== Protein FAM135A (Fam135a) in Mus musculus [Q6NS59] ==

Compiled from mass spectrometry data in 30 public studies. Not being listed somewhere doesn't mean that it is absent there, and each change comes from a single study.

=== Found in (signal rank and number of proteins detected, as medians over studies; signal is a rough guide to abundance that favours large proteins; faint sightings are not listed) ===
* primary neurons — #2000 of 9200 (1 study)
* MIN6 cells — #2900 of 8300 (1 study)
* cortical GFP-negative cells — #2100 of 3900 (2 studies, 1400 to 2800)
* pancreatic islets — #3100 of 8400 (3 studies, 2900 to 3300)
* round spermatids — #2800 of 6100 (2 studies, 2600 to 3100)
* liver — #3900 of 7900 (2 studies, 1800 to 5900)
* testis — #4000 of 8400 (5 studies, 1800 to 5500)
* B16-F10 cells — #3700 of 7400 (1 study)
* spermatocytes — #4000 of 7000 (1 study)
* embryonic fibroblasts — #4200 of 6700 (1 study)
* kidney glomerulus — #5200 of 8800 (1 study)
* muscle stem cells — #4700 of 6900 (1 study)
* brain — #6000 of 10000 (2 studies, 4900 to 7200)
* hepatoma cells — #5700 of 8600 (1 study)
* kidney — #6600 of 11000 (1 study)
* glomeruli — #6600 of 9700 (1 study)

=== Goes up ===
* Ndufs4 knockout vs non-targeting control, in allograft tumors of mouse melanoma cells grown in C57BL/6 mice: 1.4-fold (n=4)
* early diplotene vs late pachytene spermatocytes, in sorted male germ cells from mouse testis: 1.8-fold (n=3)

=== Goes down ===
* wild-type C. rodentium-attached cells (6 dpi) vs uninfected, in EpCAM+ colonic epithelial cells sorted from distal colon of C57BL/6 mice: 1.3-fold (n=3)
* CRM12 C. rodentium-attached cells (6 dpi) vs uninfected, in EpCAM+ colonic epithelial cells sorted from distal colon of C57BL/6 mice: 1.6-fold (n=3)
* 6-AN/Cys@ZIF-8 (24 h) vs untreated, in mouse Hepa1-6 hepatoma cells: 1.9-fold (n=4)
* CDAHFD vs regular chow, in liver of mice: 1.5-fold (n=6)
* early pachytene vs zygotene spermatocytes, in sorted male germ cells from mouse testis: 1.9-fold (n=3)

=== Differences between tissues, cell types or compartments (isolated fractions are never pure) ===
* GFP-positive interneurons vs GFP-negative cells, both sham, in Mus musculus: 1.6-fold higher (n=6)

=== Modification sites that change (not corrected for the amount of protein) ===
* S454 phosphorylation (Q6NS59): TrkC D240A;D242A knock-in vs wild type, in cortex of 4-6 week-old mice: 1.4-fold lower (n=4)
* S569 phosphorylation (Q6NS59): 32 °C vs 37 °C, both in 350 mOsm/l medium, in quiescent primary lung fibroblasts from mice, grown to confluence in culture: 2-fold higher (n=2)
* S707 phosphorylation (Q6NS59): HBSS starvation (1 h) vs fed DMEM, in ULK1-re-expressing cells, in ULK1/ULK2 double knockout mouse embryonic fibroblasts: 1.6-fold higher (n=5)